# TG 60:7

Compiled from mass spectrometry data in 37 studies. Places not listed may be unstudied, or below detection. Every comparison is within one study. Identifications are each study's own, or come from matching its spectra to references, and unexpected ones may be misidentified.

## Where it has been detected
• liver (Mus musculus) [7 studies]
• blood plasma (Homo sapiens) [3 studies]
• heart (Mus musculus) [3 studies]
• blood serum (Homo sapiens) [2 studies]
• Huh-7 Lok cells (Homo sapiens) [2 studies]
• blood plasma (Mus musculus) [2 studies]
• skeletal muscle (Mus musculus) [2 studies]
• GSC 8-11 cells (Homo sapiens) [1 study]
• BT-549 cells (Homo sapiens) [1 study]
• breast milk (Homo sapiens) [1 study]
• subcutaneous adipose tissue (Homo sapiens) [1 study]
• visceral adipose tissue (Homo sapiens) [1 study]
• prostate (Homo sapiens) [1 study]
• hepatocytes (Homo sapiens) [1 study]
• aortic valve (Homo sapiens) [1 study]
• Hep3B cells (Homo sapiens) [1 study]
• A549 cells (Homo sapiens) [1 study]
• dorsal root ganglion (Mus musculus) [1 study]
• sciatic nerve (Mus musculus) [1 study]
• epididymal adipose tissue (Mus musculus) [1 study]
• cerebral cortex (Mus musculus) [1 study]
• kidney (Mus musculus) [1 study]
• blood serum (Mus musculus) [1 study]
• inguinal adipose tissue (Mus musculus) [1 study]
• perigonadal adipose tissue (Mus musculus) [1 study]
• blood plasma (Rattus norvegicus) [1 study]
• supraspinatus muscle (Rattus norvegicus) [1 study]
• distal colon (Rattus norvegicus) [1 study]
• colon (Rattus norvegicus) [1 study]
• intestinal neoplasm (Rattus norvegicus) [1 study]
• liver (Rattus norvegicus) [1 study]
• blood serum (Rattus norvegicus) [1 study]

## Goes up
• human A549 lung adenocarcinoma cells; 20% FBS vs 10% FBS: 1.9-fold (n=6)
• blood plasma of male C57BL/6 mice; diet reversal to 10% fat vs continued high-fat diet, at 24 weeks: 2-fold (n=8)
• blood plasma of male C57BL/6 mice; diet reversal to 10% fat vs continued high-fat diet, both with streptozotocin, at 24 weeks: 2.1-fold (n=9)
• serum of adult male and female Sprague-Dawley rats; repeated closed-head impacts vs sham, 4 h after: 1.6-fold (n=11)
• human BT-549 breast cancer cells; eleostearic acid (25 µM, 8 h) vs vehicle, both with ACSL1 siRNA: 1.5-fold (n=3)
• colon of rats; fish oil vs no fish oil, both with AOM: 3.4-fold (n=3)
• human Hep3B cells expressing wild-type PNPLA3; oleic acid (24 h) vs basal medium, in wild-type PNPLA3 cells: 8.4-fold (n=12)
• human Hep3B cells expressing PNPLA3(I148M); oleic acid (24 h) vs basal medium, in PNPLA3(I148M) cells: 5.5-fold (n=12)
• left supraspinatus muscle of rats; 10 days after rotator cuff tear vs before tear: 2.7-fold (n=5)
• left supraspinatus muscle of rats; 30 days after rotator cuff tear vs before tear: 2.8-fold (n=5)
• left supraspinatus muscle of rats; 60 days after rotator cuff tear vs before tear: 4.5-fold (n=5)

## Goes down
• blood plasma of male C57BL/6 mice; high-fat diet vs control diet, at 16 weeks: 2.7-fold (n=10)
• blood plasma of male C57BL/6 mice; high-fat diet vs control diet, at 24 weeks: 2-fold (n=8)
• plasma of female mice with experimental autoimmune encephalomyelitis; lauric acid-rich diet vs normal chow, both with vehicle: 2.2-fold (n=9)
• blood plasma of Ldlr-/- mice fed a high-fat diet enriched in trans unsaturated fatty acids; myriocin vs no myriocin, both on trans-unsaturated high-fat diet: 2.2-fold (n=10)
• breast milk of lactating women; 3 months after delivery vs at delivery: 9.4-fold (n=44)
• liver of female humanized PPARa mice; PFOA vs vehicle: 2.2-fold (n=6)
• liver of male humanized PPARa mice; PFOA vs vehicle: 2.2-fold (n=5)
• liver of male PPARa-null mice; PFOA vs vehicle: 16-fold (n=3)
• liver of Ldlr-/- mice; trans-fatty-acid vs cis-fatty-acid high-fat diet: 2-fold (n=10)